**Proteome of human monocyte-derived mature dendritic cells 8 hours after HSV-2 infection (rows 1–479 of 3834)**

Monocyte-derived dendritic cells were matured with IL-1β, IL-6, TNF-α and prostaglandin E2, then infected with herpes simplex virus type 2 at a multiplicity of 5 and harvested after 8 hours. HSV-2 is a close relative of HSV-1 and shares many of its immune-evasion strategies.

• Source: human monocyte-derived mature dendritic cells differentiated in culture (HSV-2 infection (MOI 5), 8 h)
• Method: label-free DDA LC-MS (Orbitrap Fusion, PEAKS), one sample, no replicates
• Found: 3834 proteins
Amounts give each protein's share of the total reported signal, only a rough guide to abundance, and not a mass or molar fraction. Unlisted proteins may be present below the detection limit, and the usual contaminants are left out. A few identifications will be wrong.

1. TXN [P10599] | 3.5%
2. EEF1A1 [P68104] | 1.7%
3. S100A9 [P06702] | 1.6%
4. PFN1 [P07737] | 1.4%
5. ENO1 [P06733] | 1.3%
6. GAPDH [P04406] | 1.3%
7. S100A8 [P05109] | 1.3%
8. TGM2 [P21980] | 1.2%
9. LCP1 [P13796] | 1%
10. B2M [P61769] | 0.97%
11. CFL1 [P23528] | 0.97%
12. FSCN1 [Q16658] | 0.96%
13. PKM [P14618] | 0.96%
14. LGALS1 [P09382] | 0.92%
15. FABP5 [Q01469] | 0.88%
16. PPIA [P62937] | 0.8%
17. CSTB [P04080] | 0.72%
18. PGD [P52209] | 0.7%
19. TUBB [P07437] | 0.69%
20. RPS27A [P62979] | 0.65%
21. ALDOA [P04075] | 0.61%
22. YWHAZ [P63104] | 0.56%
23. CAP1 [Q01518] | 0.54%
24. ANXA5 [P08758] | 0.54%
25. HSPA8 [P11142] | 0.53%
26. COTL1 [Q14019] | 0.51%
27. GSTP1 [P09211] | 0.51%
28. CALR [P27797] | 0.49%
29. WARS1 [P23381] | 0.47%
30. PGK1 [P00558] | 0.44%
31. TPI1 [P60174] | 0.43%
32. MYH9 [P35579] | 0.42%
33. TKT [P29401] | 0.41%
34. TAGLN2 [P37802] | 0.41%
35. FBP1 [P09467] | 0.4%
36. SH3BGRL3 [Q9H299] | 0.4%
37. ALOX15 [P16050] | 0.39%
38. HSP90AB1 [P08238] | 0.38%
39. PGAM1 [P18669] | 0.34%
40. CAPG [P40121] | 0.32%
41. DBI [A0A0A0MTI5] | 0.31%
42. FBP2 [O00757] | 0.31%
43. AHNAK [Q09666] | 0.31%
44. HSPA5 [P11021] | 0.3%
45. MARCKS [P29966] | 0.3%
46. HSP90AA1 [P07900] | 0.3%
47. PSAP [P07602] | 0.3%
48. PDIA3 [P30101] | 0.29%
49. HNRNPA2B1 [P22626] | 0.29%
50. CRIP1 [P50238] | 0.29%
51. S100A11 [P31949] | 0.29%
52. HSPA1B [P0DMV9] | 0.29%
53. HLA-DRA [P01903] | 0.29%
54. ATP5F1B [P06576] | 0.29%
55. G6PD [P11413] | 0.29%
56. PRDX1 [Q06830] | 0.28%
57. ANXA1 [P04083] | 0.28%
58. ICP4 [P08392] from Human herpesvirus 1 | 0.27%
59. ARHGDIB [P52566] | 0.27%
60. CALM2 [H0Y7A7] | 0.27%
61. FKBP1A [P62942] | 0.27%
62. ATP5F1A [P25705] | 0.25%
63. YWHAQ [P27348] | 0.25%
64. ANXA2 [P07355] | 0.25%
65. WDR1 [O75083] | 0.24%
66. MYL6 [G8JLA2] | 0.24%
67. TALDO1 [P37837] | 0.24%
68. PSME1 [Q06323] | 0.23%
69. S100A4 [P26447] | 0.23%
70. DKFZp686J1372 [Q5HYB6] | 0.23%
71. S100A10 [P60903] | 0.23%
72. ACTR3 [P61158] | 0.22%
73. DPYSL2 [Q16555] | 0.22%
74. MSN [P26038] | 0.22%
75. YWHAE [P62258] | 0.21%
76. FABP4 [P15090] | 0.21%
77. GDI2 [P50395] | 0.21%
78. CLIC1 [O00299] | 0.21%
79. LSP1 [P33241] | 0.21%
80. H2BC13 [Q99880] | 0.21%
81. HSPD1 [P10809] | 0.2%
82. GNAI2 [P04899] | 0.2%
83. PDIA6 [Q15084] | 0.2%
84. TPM4 [P67936] | 0.2%
85. EEF2 [P13639] | 0.2%
86. HSP90B1 [P14625] | 0.2%
87. RIR1 [P08543] from Human herpesvirus 1 | 0.2%
88. ZYX [Q15942] | 0.2%
89. LGALS3 [P17931] | 0.19%
90. CORO1A [P31146] | 0.19%
91. HNRNPA1 [P09651] | 0.19%
92. YWHAG [P61981] | 0.19%
93. ANXA6 [P08133] | 0.19%
94. VIM [P08670] | 0.18%
95. P4HB [P07237] | 0.18%
96. CANX [P27824] | 0.18%
97. ACTR2 [P61160] | 0.18%
98. CKB [P12277] | 0.17%
99. CAPZA1 [P52907] | 0.17%
100. PCBP1 [Q15365] | 0.17%
101. ARPC1B [O15143] | 0.17%
102. MDH2 [P40926] | 0.17%
103. VCP [P55072] | 0.17%
104. MYL12A [P19105] | 0.17%
105. RNH1 [P13489] | 0.16%
106. IDH1 [O75874] | 0.16%
107. ARHGDIA [P52565] | 0.16%
108. RPLP2 [P05387] | 0.16%
109. SLC25A3 [F8VVM2] | 0.15%
110. LDHA [P00338] | 0.15%
111. RAN [J3KQE5] | 0.14%
112. CD44 [P16070] | 0.14%
113. HNRNPU [Q00839] | 0.14%
114. IFI30 [P13284] | 0.14%
115. BASP1 [P80723] | 0.14%
116. ARPC4 [P59998] | 0.14%
117. LASP1 [Q14847] | 0.14%
118. HNRNPA3 [P51991] | 0.14%
119. CAPZB [B1AK88] | 0.14%
120. EIF5A [P63241] | 0.14%
121. PSME2 [Q9UL46] | 0.14%
122. BLVRB [P30043] | 0.13%
123. EEF1B2 [P24534] | 0.13%
124. MRC1 [P22897] | 0.13%
125. CUL4B [Q13620] | 0.13%
126. SERPINB1 [P30740] | 0.13%
127. PARK7 [Q99497] | 0.13%
128. gE [P04488] from Human herpesvirus 1 | 0.12%
129. ARPC5 [O15511] | 0.12%
130. SET [Q01105] | 0.12%
131. PPIB [P23284] | 0.12%
132. YWHAB [P31946] | 0.12%
133. RPSA [C9J9K3] | 0.12%
134. HNRNPC [B4DY08] | 0.12%
135. ANXA11 [P50995] | 0.12%
136. ARPC3 [O15145] | 0.12%
137. TRAF1 [Q13077] | 0.12%
138. SAMHD1 [Q9Y3Z3] | 0.11%
139. PPP2R1A [P30153] | 0.11%
140. FERMT3 [Q86UX7] | 0.11%
141. TYMP [P19971] | 0.11%
142. RPS7 [P62081] | 0.11%
143. TLN1 [Q9Y490] | 0.11%
144. LAMP1 [P11279] | 0.11%
145. HADHA [P40939] | 0.11%
146. ARPC2 [O15144] | 0.11%
147. HSPB1 [P04792] | 0.11%
148. gD [Q69091] from Human herpesvirus 1 | 0.11%
149. GLIPR2 [Q9H4G4] | 0.11%
150. HMGB1 [P09429] | 0.11%
151. PRDX6 [P30041] | 0.11%
152. LAP3 [P28838] | 0.11%
153. PRDX3 [P30048] | 0.11%
154. PTGES3 [Q15185] | 0.11%
155. HNRNPD [Q14103] | 0.11%
156. ALDH2 [P05091] | 0.11%
157. GNB1 [P62873] | 0.11%
158. PRKCSH [K7ELL7] | 0.11%
159. CLTC [A0A087WVQ6] | 0.11%
160. GSTO1 [P78417] | 0.11%
161. DHX57 [Q6P158] | 0.11%
162. UL42 [P10226] from Human herpesvirus 1 | 0.1%
163. SOD2 [A0A0C4DFU2] | 0.1%
164. ALDOC [P09972] | 0.1%
165. TUBB4B [P68371] | 0.1%
166. ERP29 [P30040] | 0.1%
167. HSPA9 [P38646] | 0.1%
168. CDC42 [P60953] | 0.099%
169. EEF1G [P26641] | 0.099%
170. PEA15 [Q15121] | 0.099%
171. PDIA4 [P13667] | 0.098%
172. GPI [A0A0A0MTS2] | 0.098%
173. SUB1 [P53999] | 0.097%
174. DUT [P10234] from Human herpesvirus 1 | 0.095%
175. UL54 [P10238] from Human herpesvirus 1 | 0.094%
176. NFKB1 [P19838] | 0.093%
177. OSTF1 [Q92882] | 0.093%
178. NAA15 [Q9BXJ9] | 0.091%
179. HCLS1 [P14317] | 0.089%
180. CAPNS1 [P04632] | 0.089%
181. CAPZA2 [P47755] | 0.089%
182. LDHB [P07195] | 0.089%
183. GLUD1 [P00367] | 0.089%
184. SLC25A5 [P05141] | 0.088%
185. RPS3 [P23396] | 0.087%
186. RAB11B [Q15907] | 0.087%
187. NUTF2 [P61970] | 0.087%
188. CES1 [P23141] | 0.085%
189. UL49 [P10233] from Human herpesvirus 1 | 0.085%
190. ANPEP [P15144] | 0.085%
191. DBP [P04296] from Human herpesvirus 1 | 0.085%
192. PSMA5 [P28066] | 0.084%
193. LTA4H [P09960] | 0.084%
194. NCL [P19338] | 0.084%
195. ANP32A [H0YN26] | 0.083%
196. ATP6V1A [P38606] | 0.083%
197. PRDX5 [P30044] | 0.083%
198. ECH1 [Q13011] | 0.082%
199. RAC2 [P15153] | 0.082%
200. CAT [P04040] | 0.081%
201. RHOG [P84095] | 0.08%
202. IDO1 [P14902] | 0.08%
203. MVP [Q14764] | 0.08%
204. SQOR [Q9Y6N5] | 0.08%
205. GNB2 [P62879] | 0.08%
206. S100A6 [P06703] | 0.079%
207. COX5B [P10606] | 0.078%
208. RAC1 [P63000] | 0.078%
209. VAT1 [Q99536] | 0.077%
210. LAMP3 [Q9UQV4] | 0.077%
211. UBA1 [P22314] | 0.077%
212. MTPN [P58546] | 0.076%
213. GAA [P10253] | 0.076%
214. NAMPT [P43490] | 0.076%
215. WAS [P42768] | 0.076%
216. STIP1 [P31948] | 0.076%
217. CTSS [P25774] | 0.076%
218. TUBB6 [Q9BUF5] | 0.075%
219. BCAP31 [P51572] | 0.075%
220. CORO1C [Q9ULV4] | 0.074%
221. UL12 [P04294] from Human herpesvirus 1 | 0.072%
222. EVL [Q9UI08] | 0.072%
223. ARL8B [Q9NVJ2] | 0.072%
224. HNRNPAB [D6R9P3] | 0.071%
225. MIF [P14174] | 0.071%
226. RPS12 [P25398] | 0.07%
227. COX4I1 [P13073] | 0.069%
228. RPS2 [P15880] | 0.069%
229. HLA-DQB1 [P01920] | 0.069%
230. KPNB1 [J3KTM9] | 0.069%
231. COMT [P21964] | 0.068%
232. PLEK [P08567] | 0.067%
233. PPP1CA [P62136] | 0.067%
234. ACO2 [Q99798] | 0.067%
235. CORO1B [Q9BR76] | 0.067%
236. ATP5PD [O75947] | 0.067%
237. HNRNPM [P52272] | 0.067%
238. VCL [Q5JQ13] | 0.066%
239. GSR [P00390] | 0.066%
240. MNDA [P41218] | 0.066%
241. TUBA1C [Q9BQE3] | 0.065%
242. NCCRP1 [Q6ZVX7] | 0.065%
243. VASP [P50552] | 0.064%
244. ST13 [P50502] | 0.064%
245. EIF4A1 [P60842] | 0.064%
246. LY75 [O60449] | 0.064%
247. ATP6V1B2 [P21281] | 0.064%
248. IL4I1 [Q96RQ9] | 0.063%
249. TUFM [P49411] | 0.063%
250. SH3BGRL [O75368] | 0.063%
251. COX6B1 [P14854] | 0.063%
252. JPT1 [Q9UK76] | 0.063%
253. ACLY [P53396] | 0.062%
254. PEBP1 [P30086] | 0.062%
255. NPC2 [P61916] | 0.062%
256. CNN2 [B4DDF4] | 0.062%
257. PTPN6 [P29350] | 0.061%
258. RPL7 [P18124] | 0.061%
259. CDC37 [Q16543] | 0.061%
260. gB [P10211] from Human herpesvirus 1 | 0.061%
261. CCT2 [P78371] | 0.061%
262. PSMB4 [P28070] | 0.06%
263. BLVRA [P53004] | 0.06%
264. ACADVL [P49748] | 0.06%
265. YWHAH [Q04917] | 0.06%
266. FASN [P49327] | 0.06%
267. NACA [E9PAV3] | 0.06%
268. UBE2L3 [P68036] | 0.06%
269. SOD1 [P00441] | 0.06%
270. HNRNPK [P61978] | 0.06%
271. CYRIB [Q9NUQ9] | 0.06%
272. RCN1 [Q15293] | 0.06%
273. DDOST [A0A0C4DGS1] | 0.06%
274. RPL18 [G3V203] | 0.059%
275. SFPQ [P23246] | 0.059%
276. H4C1 [P62805] | 0.059%
277. TWF2 [Q6IBS0] | 0.059%
278. EIF4H [Q15056] | 0.059%
279. CD274 [Q9NZQ7] | 0.059%
280. ATOX1 [O00244] | 0.058%
281. SRSF3 [A0A087X2D0] | 0.058%
282. NIBAN1 [Q9BZQ8] | 0.058%
283. FDPS [P14324] | 0.057%
284. ICAM1 [P05362] | 0.057%
285. GANAB [F5H6X6] | 0.057%
286. RPL22 [P35268] | 0.057%
287. PFKL [P17858] | 0.056%
288. HMGB2 [P26583] | 0.056%
289. M6PR [P20645] | 0.056%
290. SND1 [Q7KZF4] | 0.056%
291. PSMB1 [P20618] | 0.056%
292. SERPINB9 [P50453] | 0.056%
293. CAPN1 [P07384] | 0.055%
294. GPX1 [A0A087WUQ6] | 0.055%
295. RIR2 [P10224] from Human herpesvirus 1 | 0.055%
296. RHOA [P61586] | 0.055%
297. ILF3 [Q12906] | 0.055%
298. ACAA2 [P42765] | 0.055%
299. DBNL [Q9UJU6] | 0.054%
300. ANXA7 [P20073] | 0.054%
301. UQCRC2 [P22695] | 0.054%
302. MREG [Q8N565] | 0.054%
303. TXNRD1 [A0A087WSY9] | 0.054%
304. NPM1 [P06748] | 0.054%
305. CNDP2 [Q96KP4] | 0.053%
306. SQSTM1 [Q13501] | 0.053%
307. RPL17 [A0A087WXM6] | 0.053%
308. NAGK [Q9UJ70] | 0.053%
309. HLA-DPB1 [P04440] | 0.053%
310. XRCC5 [P13010] | 0.053%
311. UBE2D2 [D6RFM0] | 0.053%
312. PSMA4 [P25789] | 0.053%
313. PSMA2 [A0A024RA52] | 0.052%
314. EWSR1 [B0QYK0] | 0.052%
315. RPL10A [P62906] | 0.052%
316. PDXK [O00764] | 0.052%
317. MAP2K1 [Q02750] | 0.052%
318. CD9 [A6NNI4] | 0.052%
319. RPS8 [P62241] | 0.052%
320. AK2 [P54819] | 0.052%
321. RPS20 [P60866] | 0.052%
322. HNRNPA0 [Q13151] | 0.052%
323. NECAP2 [Q9NVZ3] | 0.052%
324. UGP2 [A0A087WYS1] | 0.052%
325. CD1B [P29016] | 0.051%
326. CCT6A [P40227] | 0.051%
327. COPZ1 [F8VVA7] | 0.051%
328. MGLL [A0A0C4DFN3] | 0.051%
329. UQCRC1 [P31930] | 0.051%
330. TPT1 [P13693] | 0.051%
331. HLA-A [P04439] | 0.051%
332. RPL23A [P62750] | 0.051%
333. TRIP10 [Q15642] | 0.051%
334. RAB8B [Q92930] | 0.05%
335. COPA [P53621] | 0.05%
336. CCT8 [P50990] | 0.05%
337. RAB7A [P51149] | 0.05%
338. MANF [P55145] | 0.05%
339. HLA-DQA1 [P01909] | 0.05%
340. PPA1 [Q15181] | 0.05%
341. F13A1 [P00488] | 0.05%
342. CS [B4DJV2] | 0.049%
343. SEPTIN7 [Q16181] | 0.049%
344. ITGAX [H3BN02] | 0.049%
345. MAPRE1 [Q15691] | 0.049%
346. ILF2 [Q12905] | 0.049%
347. UL48 [P06492] from Human herpesvirus 1 | 0.049%
348. RPN1 [P04843] | 0.049%
349. MAOA [P21397] | 0.048%
350. KYNU [Q16719] | 0.048%
351. PSMA6 [P60900] | 0.048%
352. RPL5 [P46777] | 0.048%
353. FH [P07954] | 0.048%
354. DLD [P09622] | 0.048%
355. RAB5C [P51148] | 0.047%
356. ASAH1 [E7EMM4] | 0.047%
357. PFKP [Q01813] | 0.047%
358. HK3 [P52790] | 0.047%
359. PSMA3 [P25788] | 0.047%
360. HLA-DPA1 [P20036] | 0.047%
361. PABPC1 [A0A087WTT1] | 0.047%
362. NANS [Q9NR45] | 0.047%
363. CLIC2 [O15247] | 0.047%
364. ESD [P10768] | 0.047%
365. CHMP4B [Q9H444] | 0.047%
366. CREG1 [O75629] | 0.046%
367. HSPE1 [P61604] | 0.046%
368. IQGAP1 [A0A0J9YXZ5] | 0.046%
369. CYB5R3 [P00387] | 0.046%
370. ATP6V1G1 [O75348] | 0.046%
371. EZR [E7EQR4] | 0.046%
372. GDI1 [P31150] | 0.046%
373. TM9SF3 [Q9HD45] | 0.046%
374. FKBP5 [Q13451] | 0.046%
375. IDH2 [P48735] | 0.046%
376. LMNB1 [E9PBF6] | 0.046%
377. GOT2 [P00505] | 0.046%
378. TPP1 [O14773] | 0.046%
379. MACROH2A1 [O75367] | 0.046%
380. ATP5PO [P48047] | 0.046%
381. NDUFAB1 [O14561] | 0.046%
382. ACTR1A [P61163] | 0.045%
383. GSTK1 [Q9Y2Q3] | 0.045%
384. RPL13 [P26373] | 0.045%
385. FLII [Q13045] | 0.045%
386. HDGF [P51858] | 0.045%
387. HNRNPH1 [G8JLB6] | 0.045%
388. TXNDC17 [Q9BRA2] | 0.044%
389. RPL6 [Q02878] | 0.044%
390. ATP5PB [P24539] | 0.044%
391. COPE [O14579] | 0.044%
392. MPO [P05164] | 0.044%
393. ECHS1 [P30084] | 0.044%
394. SEPTIN2 [Q15019] | 0.044%
395. ERP44 [Q9BS26] | 0.044%
396. PYCARD [Q9ULZ3] | 0.044%
397. LMAN2 [Q12907] | 0.044%
398. NMES1 [Q9C002] | 0.044%
399. APRT [P07741] | 0.044%
400. NONO [Q15233] | 0.044%
401. RPS3A [P61247] | 0.044%
402. PALLD [Q8WX93] | 0.044%
403. ARHGAP25 [P42331] | 0.043%
404. NME1-NME2 [Q32Q12] | 0.043%
405. PNP [P00491] | 0.043%
406. ACTN4 [O43707] | 0.043%
407. APMAP [Q9HDC9] | 0.043%
408. PSMA7 [O14818] | 0.043%
409. SRSF1 [Q07955] | 0.043%
410. RPS28 [P62857] | 0.043%
411. PSMA1 [P25786] | 0.043%
412. OTUB1 [Q96FW1] | 0.043%
413. TCP1 [P17987] | 0.043%
414. RAP1B [P61224] | 0.043%
415. AKR1A1 [P14550] | 0.043%
416. RPS18 [P62269] | 0.043%
417. C1QBP [Q07021] | 0.043%
418. TK [P03176] from Human herpesvirus 1 | 0.043%
419. AHCY [P23526] | 0.043%
420. CD40 [P25942] | 0.042%
421. PSD3 [Q9NYI0] | 0.042%
422. BANF1 [O75531] | 0.042%
423. CACYBP [Q9HB71] | 0.042%
424. ANP32B [Q92688] | 0.042%
425. UBE2N [P61088] | 0.042%
426. SUMO3 [P55854] | 0.042%
427. CCT7 [Q99832] | 0.042%
428. ARHGEF2 [V9GYM8] | 0.042%
429. PGLS [O95336] | 0.041%
430. BSG [P35613] | 0.041%
431. PSMB8 [P28062] | 0.041%
432. HSPA4 [P34932] | 0.041%
433. FNBP1 [Q96RU3] | 0.041%
434. RPS25 [P62851] | 0.041%
435. STXBP2 [Q15833] | 0.041%
436. EHD4 [Q9H223] | 0.041%
437. VPS35 [Q96QK1] | 0.041%
438. CLIC4 [Q9Y696] | 0.041%
439. RPL4 [P36578] | 0.04%
440. RNPEP [Q9H4A4] | 0.04%
441. PTPN1 [P18031] | 0.04%
442. APEX1 [P27695] | 0.04%
443. BID [P55957] | 0.04%
444. KCTD12 [Q96CX2] | 0.04%
445. MYDGF [Q969H8] | 0.04%
446. RAB1A [P62820] | 0.04%
447. STK4 [Q13043] | 0.04%
448. ARL6IP5 [O75915] | 0.04%
449. NAPA [P54920] | 0.04%
450. HNRNPUL2 [Q1KMD3] | 0.04%
451. LACTB [P83111] | 0.04%
452. SSBP1 [Q04837] | 0.04%
453. CCT5 [E9PCA1] | 0.04%
454. SAMSN1 [Q9NSI8] | 0.04%
455. CTSZ [Q9UBR2] | 0.039%
456. HNRNPF [P52597] | 0.039%
457. RPL7A [P62424] | 0.039%
458. PLIN3 [O60664] | 0.039%
459. ALDH1A2 [O94788] | 0.039%
460. ATL3 [Q6DD88] | 0.038%
461. RBM3 [P98179] | 0.038%
462. RPL12 [P30050] | 0.038%
463. PICALM [Q13492] | 0.038%
464. ACAT2 [Q9BWD1] | 0.038%
465. DYNC1H1 [Q14204] | 0.038%
466. ITGAM [P11215] | 0.038%
467. CD59 [P13987] | 0.038%
468. RFTN1 [Q14699] | 0.038%
469. PAFAH1B1 [P43034] | 0.038%
470. FYCO1 [Q9BQS8] | 0.038%
471. RPL3 [P39023] | 0.038%
472. RPL27A [E9PJD9] | 0.038%
473. MT-CO2 [P00403] | 0.038%
474. ADPGK [Q9BRR6] | 0.037%
475. COPB2 [P35606] | 0.037%
476. ATP1A1 [P05023] | 0.037%
477. RAD23B [P54727] | 0.037%
478. ARHGAP1 [Q07960] | 0.037%
479. GLS [O94925] | 0.037%

The spectra were searched against human and HSV-1 sequences only. HSV-2 proteins can therefore be identified only through peptides they share with HSV-1, and appear under HSV-1 names. The host profile matches mature dendritic cells, with fascin, S100A8/A9, transglutaminase 2 and ALOX15 prominent.